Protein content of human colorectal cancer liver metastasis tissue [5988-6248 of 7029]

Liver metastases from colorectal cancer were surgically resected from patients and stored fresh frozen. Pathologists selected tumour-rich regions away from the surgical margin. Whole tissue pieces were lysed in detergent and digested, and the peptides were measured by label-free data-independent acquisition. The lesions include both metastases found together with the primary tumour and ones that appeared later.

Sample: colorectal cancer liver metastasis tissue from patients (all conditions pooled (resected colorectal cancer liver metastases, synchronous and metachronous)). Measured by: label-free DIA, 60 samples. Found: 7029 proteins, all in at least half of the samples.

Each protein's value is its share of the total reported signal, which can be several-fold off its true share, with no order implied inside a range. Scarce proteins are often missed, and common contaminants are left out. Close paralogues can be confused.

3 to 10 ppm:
gene	name
ABCA1	Phospholipid-transporting ATPase ABCA1
ABCC4	ATP-binding cassette sub-family C member 4
ABHD2	Monoacylglycerol lipase ABHD2
AFMID	Kynurenine formamidase
ANAPC5	Anaphase-promoting complex subunit 5
ANK2	Ankyrin-2
ANO1	Anoctamin-1
ANXA9	Annexin A9
AP5M1	AP-5 complex subunit mu-1
APCDD1	Protein APCDD1
APOBEC3B/APOBEC3D	DNA dC->dU-editing enzyme APOBEC-3B
ARHGAP32	Rho GTPase-activating protein 32
ARHGEF17	Rho guanine nucleotide exchange factor 17
ARID3A	AT-rich interactive domain-containing protein 3A
ARPP19	cAMP-regulated phosphoprotein 19
ATF7IP	Activating transcription factor 7-interacting protein 1
ATG2B	Autophagy-related protein 2 homolog B
AVEN	Cell death regulator Aven
B3GALT6	Beta-1,3-galactosyltransferase 6
BAG4	BAG family molecular chaperone regulator 4
BLOC1S1	Biogenesis of lysosome-related organelles complex 1 subunit 1
BNIP2	BCL2/adenovirus E1B 19 kDa protein-interacting protein 2
BOLA3	BolA-like protein 3
BORCS5	BLOC-1-related complex subunit 5
BRD2	Bromodomain-containing protein 2
BRMS1	Breast cancer metastasis-suppressor 1
BSDC1	BSD domain-containing protein 1
BTN3A2/BTN3A1/BTN3A3	Butyrophilin subfamily 3 member A2
C2orf49	Ashwin
C2orf76	UPF0538 protein C2orf76
C6orf132	Uncharacterized protein C6orf132
C6orf47	Uncharacterized protein C6orf47
CA4	Carbonic anhydrase 4
CA9	Carbonic anhydrase 9
CADPS	Calcium-dependent secretion activator 1
CAMLG	Guided entry of tail-anchored proteins factor CAMLG
CCDC97	Coiled-coil domain-containing protein 97
CCL18	C-C motif chemokine 18
CD302	CD302 antigen
CD48	CD48 antigen
CDK5RAP1	Mitochondrial tRNA methylthiotransferase CDK5RAP1
CEP170B	Centrosomal protein of 170 kDa protein B
CEP43	Centrosomal protein 43
CGREF1	Cell growth regulator with EF hand domain protein 1
CHEK2	Serine/threonine-protein kinase Chk2
CHPF	Chondroitin sulfate synthase 2
CHURC1	Protein Churchill
CIC	Protein capicua homolog
CLIC3	Chloride intracellular channel protein 3
CMA1	Chymase
CNDP1	Beta-Ala-His dipeptidase
COMMD6	COMM domain-containing protein 6
COQ8B	Atypical kinase COQ8B, mitochondrial
CRABP2	Cellular retinoic acid-binding protein 2
CRMP1	Dihydropyrimidinase-related protein 1
CSTF2T	Cleavage stimulation factor subunit 2 tau variant
CYB561	Transmembrane ascorbate-dependent reductase CYB561
CYP1B1	Cytochrome P450 1B1
CYP4V2	Cytochrome P450 4V2
DENND3	DENN domain-containing protein 3
DENND4B	DENN domain-containing protein 4B
DHX57	Putative ATP-dependent RNA helicase DHX57
DPH1	2-(3-amino-3-carboxypropyl)histidine synthase subunit 1
DPH2	2-(3-amino-3-carboxypropyl)histidine synthase subunit 2
DPH5	Diphthine methyl ester synthase
DPY30	Protein dpy-30 homolog
DTNBP1	Dysbindin
DVL2/DVL3	Segment polarity protein dishevelled homolog DVL-2
EHMT1	Histone-lysine N-methyltransferase EHMT1
EHMT2	Histone-lysine N-methyltransferase EHMT2
EIF2AK4	eIF-2-alpha kinase GCN2
ELN	Elastin
EP400	E1A-binding protein p400
EPN2	Epsin-2
EXOC3L4	Exocyst complex component 3-like protein 4
FBXL20	F-box/LRR-repeat protein 20
FGD2	FYVE, RhoGEF and PH domain-containing protein 2
FIG4	Polyphosphoinositide phosphatase
FOXJ2	Forkhead box protein J2
FRZB	Secreted frizzled-related protein 3
FSAF1	40S small subunit processome assembly factor 1
GIMAP5	GTPase IMAP family member 5
GRHL2	Grainyhead-like protein 2 homolog
GTF2H4	General transcription factor IIH subunit 4
GXYLT2	Glucoside xylosyltransferase 2
HAL	Histidine ammonia-lyase
HEATR5A	HEAT repeat-containing protein 5A
HNF1A	Hepatocyte nuclear factor 1-alpha
HPS6	BLOC-2 complex member HPS6
IGHV2-5	Immunoglobulin heavy variable 2-5
IGHV4-4	Immunoglobulin heavy variable 4-4
IL2RG	Cytokine receptor common subunit gamma
INHBE	Inhibin beta E chain
INTS6	Integrator complex subunit 6
IREB2	Iron-responsive element-binding protein 2
KCNQ1	Potassium voltage-gated channel subfamily KQT member 1
KCT2	Keratinocyte-associated transmembrane protein 2
KDM1B	Lysine-specific histone demethylase 2
KDM3A	Lysine-specific demethylase 3A
KIAA1143	Uncharacterized protein KIAA1143
KIF16B	Kinesin-like protein KIF16B
KIF21A	Kinesin-like protein KIF21A
KIF4A/KIF4B	Chromosome-associated kinesin KIF4A
KNTC1	Kinetochore-associated protein 1
KYAT1	Kynurenine--oxoglutarate transaminase 1
L1RE1	LINE-1 retrotransposable element ORF1 protein
LST1	Leukocyte-specific transcript 1 protein
LTV1	Protein LTV1 homolog
MAEA	E3 ubiquitin-protein transferase MAEA
MAN1A2	Mannosyl-oligosaccharide 1,2-alpha-mannosidase IB
MAP3K4	Mitogen-activated protein kinase kinase kinase 4
MAPKAPK3	MAP kinase-activated protein kinase 3
MBD1	Methyl-CpG-binding domain protein 1
MCTP2	Multiple C2 and transmembrane domain-containing protein 2
MEAF6	Chromatin modification-related protein MEAF6
MED12	Mediator of RNA polymerase II transcription subunit 12
MED24	Mediator of RNA polymerase II transcription subunit 24
MED4	Mediator of RNA polymerase II transcription subunit 4
MEPE	Matrix extracellular phosphoglycoprotein
METTL15	12S rRNA N(4)-cytidine methyltransferase METTL15
MIB1	E3 ubiquitin-protein ligase MIB1
MLLT1	Protein ENL
MLST8	Target of rapamycin complex subunit LST8
MMP28	Matrix metalloproteinase-28
MON1B	Vacuolar fusion protein MON1 homolog B
MPHOSPH8	M-phase phosphoprotein 8
MPZL2	Myelin protein zero-like protein 2
MRPL35	Large ribosomal subunit protein bL35m
MRPS18C	Small ribosomal subunit protein bS18m
MSLN	Mesothelin
MSR1	Macrophage scavenger receptor types I and II
MTERF1	Transcription termination factor 1, mitochondrial
MTHFR	Methylenetetrahydrofolate reductase (NADPH)
MTMR3	Phosphatidylinositol-3,5-bisphosphate 3-phosphatase MTMR3
MTO1	5-taurinomethyluridine-[tRNA] synthase subunit MTO1, mitochondrial
NAA20	N-alpha-acetyltransferase 20
NFATC2IP	NFATC2-interacting protein
NGEF	Ephexin-1
NKAP	NF-kappa-B-activating protein
NOSTRIN	Nostrin
NSUN6	tRNA (cytosine(72)-C(5))-methyltransferase NSUN6
NUDT6	Nucleoside diphosphate-linked moiety X motif 6
NVL	Nuclear valosin-containing protein-like
OMD	Osteomodulin
ORC3	Origin recognition complex subunit 3
OSBPL10	Oxysterol-binding protein-related protein 10
OSGEPL1	tRNA N6-adenosine threonylcarbamoyltransferase, mitochondrial
PALM	Paralemmin-1
PALMD	Palmdelphin
PARG	Poly(ADP-ribose) glycohydrolase
PARL	Presenilin-associated rhomboid-like protein, mitochondrial
PATJ	InaD-like protein
PCF11	Pre-mRNA cleavage complex 2 protein Pcf11
PCMTD1	Protein-L-isoaspartate O-methyltransferase domain-containing protein 1
PDE4DIP	Myomegalin
PEDS1	Plasmanylethanolamine desaturase 1
PFKFB4	6-phosphofructo-2-kinase/fructose-2,6-bisphosphatase 4
PHACTR2	Phosphatase and actin regulator 2
PHF1	PHD finger protein 1
PHF14	PHD finger protein 14
PI4KB	Phosphatidylinositol 4-kinase beta
PIAS1	E3 SUMO-protein ligase PIAS1
PLA2G4A	Cytosolic phospholipase A2
PLCD3	1-phosphatidylinositol 4,5-bisphosphate phosphodiesterase delta-3
PLEKHG3	Pleckstrin homology domain-containing family G member 3
PLEKHJ1	Pleckstrin homology domain-containing family J member 1
POLR2D	DNA-directed RNA polymerase II subunit RPB4
POLR2J	DNA-directed RNA polymerase II subunit RPB11-a
POLR2L	DNA-directed RNA polymerases I, II, and III subunit RPABC5
POLR3GL	DNA-directed RNA polymerase III subunit RPC7-like
PPIL2	RING-type E3 ubiquitin-protein ligase PPIL2
PPP2R5B	Serine/threonine-protein phosphatase 2A 56 kDa regulatory subunit beta isoform
PPP3CC	Serine/threonine-protein phosphatase 2B catalytic subunit gamma isoform
PRKAR1B	cAMP-dependent protein kinase type I-beta regulatory subunit
PRKAR2B	cAMP-dependent protein kinase type II-beta regulatory subunit
PRORP	Mitochondrial ribonuclease P catalytic subunit
PRSS23	Serine protease 23
PTPN3	Tyrosine-protein phosphatase non-receptor type 3
PTPRCAP	Protein tyrosine phosphatase receptor type C-associated protein
PTPRG	Receptor-type tyrosine-protein phosphatase gamma
PTRH1	Peptidyl-tRNA hydrolase
PXK	PX domain-containing protein kinase-like protein
RAB11FIP5	Rab11 family-interacting protein 5
RAB3IL1	Guanine nucleotide exchange factor for Rab-3A
RAP1GAP2	Rap1 GTPase-activating protein 2
RAPGEF1	Rap guanine nucleotide exchange factor 1
RBM7	RNA-binding protein 7
RBP2	Retinol-binding protein 2
RBP7	Retinoid-binding protein 7
REPIN1	DNA-binding protein REPIN1
REXO4	RNA exonuclease 4
RICTOR	Rapamycin-insensitive companion of mTOR
RINT1	RAD50-interacting protein 1
RNF113B/RNF113A	RING finger protein 113B
RNF126	E3 ubiquitin-protein ligase RNF126
RNF185	E3 ubiquitin-protein ligase RNF185
RPAP1	RNA polymerase II-associated protein 1
RSPRY1	RING finger and SPRY domain-containing protein 1
RSRC2	Arginine/serine-rich coiled-coil protein 2
RUFY3	Protein RUFY3
RUSC1	AP-4 complex accessory subunit RUSC1
SDE2	Splicing regulator SDE2
SEMA3B	Semaphorin-3B
SESN2	Sestrin-2
SETD1A	Histone-lysine N-methyltransferase SETD1A
SETMAR	Histone-lysine N-methyltransferase SETMAR
SFRP4	Secreted frizzled-related protein 4
SFT2D3	Vesicle transport protein SFT2C
SGCE	Epsilon-sarcoglycan
SIPA1L1	Signal-induced proliferation-associated 1-like protein 1
SLC15A3	Solute carrier family 15 member 3
SLC25A16	Solute carrier family 25 member 16
SLC66A2	Solute carrier family 66 member 2
SMARCAL1	SWI/SNF-related matrix-associated actin-dependent regulator of chromatin subfamily A-like protein 1
SMYD3	Histone-lysine N-methyltransferase SMYD3
SPEN	Msx2-interacting protein
SPI1	Transcription factor PU.1
SSH1	Protein phosphatase Slingshot homolog 1
ST3GAL1	CMP-N-acetylneuraminate-beta-galactosamide-alpha-2,3-sialyltransferase 1
STARD5	StAR-related lipid transfer protein 5
STX11	Syntaxin-11
SULF2	Extracellular sulfatase Sulf-2
SYF2	Pre-mRNA-splicing factor SYF2
SYNGR1	Synaptogyrin-1
TACC3	Transforming acidic coiled-coil-containing protein 3
TAF6	Transcription initiation factor TFIID subunit 6
TAF9/TAF9B	Transcription initiation factor TFIID subunit 9
TAX1BP1	Tax1-binding protein 1
TBC1D8B	TBC1 domain family member 8B
TCEA3	Transcription elongation factor A protein 3
TMCC3	Transmembrane and coiled-coil domain protein 3
TMEM126B	Complex I assembly factor TMEM126B, mitochondrial
TMEM164	Transmembrane protein 164
TMEM177	Transmembrane protein 177
TMEM201	Transmembrane protein 201
TMEM238	Transmembrane protein 238
TMEM9	Proton-transporting V-type ATPase complex assembly regulator TMEM9
TMOD2	Tropomodulin-2
TNFRSF6B	Tumor necrosis factor receptor superfamily member 6B
TOMM40L	Mitochondrial import receptor subunit TOM40B
TOMM7	Mitochondrial import receptor subunit TOM7 homolog
TOR2A	Prosalusin
TPBG	Trophoblast glycoprotein
TRIM14	Tripartite motif-containing protein 14
TSEN34	tRNA-splicing endonuclease subunit Sen34
TTI1	TELO2-interacting protein 1 homolog
UBAP1	Ubiquitin-associated protein 1
UTP11	Probable U3 small nucleolar RNA-associated protein 11
UTP25	U3 small nucleolar RNA-associated protein 25 homolog
UXS1	UDP-glucuronic acid decarboxylase 1
VEZF1	Vascular endothelial zinc finger 1
VPS37B	Vacuolar protein sorting-associated protein 37B
VWA2	von Willebrand factor A domain-containing protein 2
WASHC2C	WASH complex subunit 2C
WWP2/WWP1	NEDD4-like E3 ubiquitin-protein ligase WWP2
XPO6	Exportin-6
YRDC	Threonylcarbamoyl-AMP synthase
ZFYVE1	Zinc finger FYVE domain-containing protein 1
ZHX2	Zinc fingers and homeoboxes protein 2
ZNF346	Zinc finger protein 346
ZYG11B	Protein zyg-11 homolog B